== Escherichia coli lolE – Lipoprotein-releasing system transmembrane protein LolE [P75958] ==

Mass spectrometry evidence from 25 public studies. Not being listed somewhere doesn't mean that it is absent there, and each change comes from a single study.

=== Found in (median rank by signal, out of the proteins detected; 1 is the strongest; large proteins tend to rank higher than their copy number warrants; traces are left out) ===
- cultured cells  no. 1100 of 2000 (18 studies, middle half 990 to 1600)
- cultured cells (Escherichia coli with Piromyces finnis)  no. 1000 of 1600 (1 study)

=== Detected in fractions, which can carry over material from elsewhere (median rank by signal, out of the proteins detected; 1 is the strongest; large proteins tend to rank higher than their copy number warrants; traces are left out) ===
- cultured cells, membrane vesicles, gradient fraction 4  no. 340 of 2000 (1 study)
- cultured cells, membrane vesicles, gradient fraction 2  no. 220 of 760 (1 study)
- cultured cells, membrane vesicles, gradient fraction 3  no. 330 of 1600 (1 study)
- cultured cells, membrane vesicles, gradient fraction 5  no. 380 of 2000 (1 study)
- cultured cells, membrane vesicles, gradient fraction 6  no. 400 of 2000 (1 study)
- cultured cells, protein aggregates  no. 520 of 2400 (1 study)
- cultured cells, membranes  no. 490 of 2000 (1 study)
- cultured cells, membrane vesicles, gradient fraction 7  no. 500 of 2000 (1 study)
- cultured cells, membrane vesicles, gradient fraction 11  no. 500 of 1900 (1 study)

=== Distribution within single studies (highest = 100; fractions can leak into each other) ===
- fractions of cultured cells: membrane vesicles, gradient fraction 4 100, membrane vesicles, gradient fraction 3 89, membrane vesicles, gradient fraction 5 81, membrane vesicles, gradient fraction 6 69, down to membrane vesicles, gradient fraction 8 39
- fractions of cultured cells: Tris/Triton X-100-soluble fraction 100

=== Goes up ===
- periplasmic hGH production (DsbA signal peptide) vs empty vector, in Escherichia coli W3110 Δrha cells carrying a rhamnose-inducible expression vector, grown in LB: quantified only in DsbA-hGH (n=3)
- periplasmic hGH production (Hbp signal peptide) vs empty vector, in Escherichia coli W3110 Δrha cells carrying a rhamnose-inducible expression vector, grown in LB: quantified only in Hbp-hGH (n=3)
- periplasmic hGH production (OmpA signal peptide) vs empty vector, in Escherichia coli W3110 Δrha cells carrying a rhamnose-inducible expression vector, grown in LB: quantified only in OmpA-hGH (n=3)
- periplasmic hGH production (PhoA signal peptide) vs empty vector, in Escherichia coli W3110 Δrha cells carrying a rhamnose-inducible expression vector, grown in LB: quantified only in PhoA-hGH (n=3)
- 90 min outgrowth vs stationary phase (0 min), in Escherichia coli K-12 cells growing in LB: 2.3× (n=2)

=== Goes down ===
- evolved K4Me1 vs K4e parental strain, in engineered formatotrophic Escherichia coli K4 strains: 2.6× (n=3)
- Resc4 expression vs natural metC expression, in soluble fraction of E. coli delta metC cells grown in minimal medium to stationary phase: 2.1× (n=3)

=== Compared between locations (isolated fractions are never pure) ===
- Tris/Triton X-100-soluble fraction vs Tris-soluble fraction, in Escherichia coli K-12 MG1655 cells grown in LB to early stationary phase: quantified only in Triton-soluble (n=3)